## RPA-related protein RADX (Radx) in Mus musculus

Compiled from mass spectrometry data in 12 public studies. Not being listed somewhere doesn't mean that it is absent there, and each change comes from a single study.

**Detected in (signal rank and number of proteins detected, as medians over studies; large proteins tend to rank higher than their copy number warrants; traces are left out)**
- spermatocytes | no. 1400 of 7000 (1 study)
- spermatogonia | no. 3100 of 7300 (1 study)
- mast cells | no. 3700 of 6600 (1 study)
- N9 microglia | no. 4000 of 6300 (1 study)
- BV-2 cells | no. 4300 of 7100 (2 studies, 4200 to 4300)
- IMG microglial cells | no. 4600 of 7700 (2 studies, 4400 to 4700)
- testis | no. 5500 of 8900 (2 studies, 4900 to 6100)

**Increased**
- immortalized mouse macrophages (wild type); LPS (24 h) vs untreated: 7.6x (n=3)
- immortalized mouse macrophages with CRISPR MARCKS knockout; LPS (24 h) vs untreated, in MARCKS knockout cells: 52x (n=3)
- sorted male germ cells from mouse testis; round spermatids vs late diplotene spermatocytes: 3.8x (n=3)

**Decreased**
- Lin-negative leukemia stem cells sorted from spleens of leukemic mice; Slc6a6 (TauT) knockout vs wild type: 3.4x (n=5)
- cultured primary mouse mast cells; IL-4 and IL-33 vs untreated: 1.6x (n=4)
- phagosomes isolated from RAW264.7 mouse macrophages; IFN-γ activation vs resting: quantified only in resting (n=3)
- sorted male germ cells from mouse testis; zygotene vs leptotene spermatocytes: 2.8x (n=3)
- sorted male germ cells from mouse testis; early pachytene vs zygotene spermatocytes: 3.5x (n=3)